# GAPDH (Glyceraldehyde-3-phosphate dehydrogenase), Oryctolagus cuniculus

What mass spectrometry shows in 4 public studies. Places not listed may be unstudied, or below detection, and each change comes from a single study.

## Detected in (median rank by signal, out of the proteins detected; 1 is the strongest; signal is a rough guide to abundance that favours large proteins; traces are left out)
liver (Oryctolagus cuniculus with Rabbit haemorrhagic disease virus): #8 of 1200 (1 study)
adipose-derived mesenchymal stem cells: #12 of 1800 (1 study)
liver: #14 of 1100 (1 study)
seminal plasma: #72 of 460 (1 study)

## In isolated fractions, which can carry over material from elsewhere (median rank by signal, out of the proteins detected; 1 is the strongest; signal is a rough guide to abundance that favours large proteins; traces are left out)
brain, extracellular vesicles: #13 of 1600 (1 study)